Mus musculus Soat2 – Sterol O-acyltransferase 2

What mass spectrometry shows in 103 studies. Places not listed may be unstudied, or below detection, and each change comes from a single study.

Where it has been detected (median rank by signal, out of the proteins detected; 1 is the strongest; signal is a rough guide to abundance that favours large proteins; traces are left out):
- intestinal villus | no. 410 of 1000 (1 study)
- small intestine epithelium | no. 1100 of 4200 (2 studies, 860 to 1300)
- liver | no. 1500 of 5100 (76 studies, middle half 1300 to 1900)
- primary hepatocytes | no. 1600 of 4900 (2 studies, 1500 to 1600)
- hepatocytes | no. 1600 of 4900 (4 studies, 770 to 2400)
- small intestine | no. 1800 of 6000 (2 studies, 1300 to 2300)
- intestine | no. 2200 of 6000 (4 studies, 1700 to 3500)
- jejunum | no. 2200 of 5400 (3 studies)
- embryo | no. 2600 of 5700 (1 study)
- Paneth cells (Mus musculus with Salmonella enterica) | no. 2400 of 4600 (1 study)
- Paneth cells | no. 2500 of 4600 (1 study)
- peritoneal mast cells | no. 2600 of 4700 (1 study)
- ileum | no. 3900 of 6100 (1 study)
- kidney | no. 6400 of 11000 (1 study)

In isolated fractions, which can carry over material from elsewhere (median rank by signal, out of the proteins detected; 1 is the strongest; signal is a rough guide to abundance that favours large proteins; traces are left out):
- intestine, integral membranes | no. 200 of 1900 (1 study)
- liver, cytoplasm | no. 1300 of 6600 (1 study)
- liver, nuclear extract | no. 1500 of 6500 (1 study)

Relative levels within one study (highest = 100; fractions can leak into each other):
- liver 100, kidney 9, brain 7
- intestinal villus 100, intestinal crypt (Paneth cell-enriched) 8
- liver 100, kidney 15, brain 10
- liver 100, small intestine 69, stomach 34

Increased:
- cultured Kras-driven mouse cancer cells (PMXS vector control line); 24 h starvation vs untreated: 1.4-fold (n=3)
- in vitro activated cytotoxic T lymphocytes from mouse, maintained in IL-2; Usp30 knockout vs wild type, IL-2 maintained: 1.8-fold (n=4)
- in vitro activated cytotoxic T lymphocytes from mouse, maintained in IL-2; Usp30 knockout vs wild type, both restimulated with anti-CD3 for 4.5 h: 1.9-fold (n=4)
- in vitro activated cytotoxic T lymphocytes from mouse, maintained in IL-2; Usp30 knockout vs wild type, both restimulated with anti-CD3 for 4.5 h plus cycloheximide: 2.2-fold (n=4)
- mini-gut organoids grown from mouse Lgr5+ intestinal stem cells in Matrigel; differentiated enterocyte-like state (Wnt inhibition with IWP-2) vs crypt-like state (Wnt stimulation with CHIR99021): 3.7-fold (n=3)
- mini-gut organoids grown in Matrigel from mouse Lgr5+ intestinal stem cells; differentiated (Wnt inhibition, IWP-2) vs crypt-like (Wnt stimulation, CHIR99021): 3.7-fold (n=3)
- mitochondria isolated from liver of adult C3H/HeJ mice; DEN-induced tumor vs saline-treated liver: 1.8-fold (n=8)
- mitochondria isolated from liver of adult C3H/HeJ mice; DEN-induced tumor vs nontumor tissue of DEN-treated mice: 2.2-fold (n=9)
- liver of C57BL/6N-background mice; Apc/Smad4 intestinal cancer cachexia vs wild-type littermates, females: 1.6-fold (n=2)
- liver of C57BL/6N-background mice; Apc/Smad4 intestinal cancer cachexia vs wild-type littermates, males: 1.5-fold (n=2)
- liver of male C57BL/6 mice; NPLC0393 vs no NPLC0393, both with CCl4: 1.5-fold (n=3)
- liver of Ldlr-deficient mice; high-fat diet vs regular chow diet, 6 months: 1.7-fold (n=6)
- primary hepatocytes isolated from liver of adult male C57BL/6NTac mice and 2D-cultured vs liver of adult male C57BL/6NTac mice; 24 h 2D culture of primary hepatocytes vs whole liver: quantified only in Cultured 24 h (n=8)
- small intestinal crypts of young mice; dietary restriction vs ad libitum feeding: 1.6-fold (n=4)

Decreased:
- single pre-implantation mouse embryos; FOXO inhibitor vs none, both with L-carnitine under mTOR inhibitor for 5 days: quantified only in 5 d mTORi + carnitine (n=5)
- primary CD4+ T cells from mice transduced with a Foxk1 vector vs primary CD4+ T cells from mice transduced with an empty vector; FOXK1 overexpression vs empty vector, both activated with CD3/CD28 for 24 h: 1.6-fold (n=4)
- primary CD4+ T cells from mice transduced with an empty vector; CD3/CD28 activation for 48 h vs non-stimulated, empty vector: 1.7-fold (n=4)
- liver of male C57BL/6 mice; CCl4 vs olive oil control: 1.3-fold (n=3)
- liver of mice; HPRT1 DsiRNA lipid nanoparticles vs no lipid nanoparticles, wild type: 1.6-fold (n=3)
- livers of adult female mice after 24 h fasting; hepatocyte Tsc1 knockout vs wild type: 1.7-fold (n=4)
- livers of adult female mice after 24 h fasting; hepatocyte Tsc1 knockout with RagA GTP vs wild type: 2.5-fold (n=4)
- liver of mice; liver-specific Lonp1 knockout vs wild type: 1.5-fold (n=3)
- liver of male C57BL/6J mice; cold (5 °C) vs thermoneutral (30 °C), 3 weeks: 2.1-fold (n=8)
- liver of mice; long-acting glucagon analogue vs vehicle, wild type on high-fat diet: 2-fold (n=4)
- liver of mice; partial hepatectomy vs control: 1.6-fold (n=7)

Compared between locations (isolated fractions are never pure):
- Mus musculus; cTECs vs mTECs: 2.7-fold lower (n=3)
- laser-capture microdissected regions of mouse small intestine; crypt region (Paneth cell-enriched) vs villi: 11-fold lower (n=3)
- Mus musculus; villi vs crypts, both pair-fed: 4.7-fold higher (n=7)
- Mus musculus nuclear extract; kidney vs liver, ZT7: quantified only in Liver ZT7 (n=3)
- Mus musculus nuclear extract; kidney vs liver, ZT10: quantified only in Liver ZT10 (n=3)
- Mus musculus; Lgr5-high cells vs Lgr5-low cells: 2.2-fold lower (n=12)
- Mus musculus; liver vs brain: 13-fold higher (n=2)
- Mus musculus; liver vs brain: 9.6-fold higher (n=2)
- Mus musculus nuclear extract; lung vs liver, ZT7: quantified only in Liver ZT7 (n=3)
- Mus musculus nuclear extract; lung vs liver, ZT10: quantified only in Liver ZT10 (n=3)
- Mus musculus; epithelial cell-enriched fraction vs whole jejunum tissue: 2.1-fold higher (n=9)